# Pseudomonas aeruginosa Cyanate hydratase (cynS) [Q9I263]

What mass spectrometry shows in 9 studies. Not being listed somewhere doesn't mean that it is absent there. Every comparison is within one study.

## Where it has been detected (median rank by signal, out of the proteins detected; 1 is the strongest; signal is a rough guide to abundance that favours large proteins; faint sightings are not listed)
- pellicle biofilm  rank 660 of 1800 (1 study)
- cultured cells  rank 1300 of 2800 (9 studies, middle half 1200 to 1400)

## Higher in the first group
- Pseudomonas aeruginosa clinical isolate LESB58 grown in cation-adjusted Mueller-Hinton broth; hydrogen peroxide (2 h) vs untreated 2 h control: 2.3x (n=4)
- Pseudomonas aeruginosa clinical isolate LESB58 grown in cation-adjusted Mueller-Hinton broth; carbenicillin (4 h) vs untreated 4 h control: 1.6x (n=4)
- Pseudomonas aeruginosa clinical isolate LESlike1 grown in cation-adjusted Mueller-Hinton broth; hydrogen peroxide (2 h) vs untreated 2 h control: 6.2x (n=4)

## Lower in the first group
- Pseudomonas aeruginosa UCBPP-PA14 cells in MOPS minimal medium; nutrient-replete growth vs 48 h nitrogen starvation: 3.1x (n=4)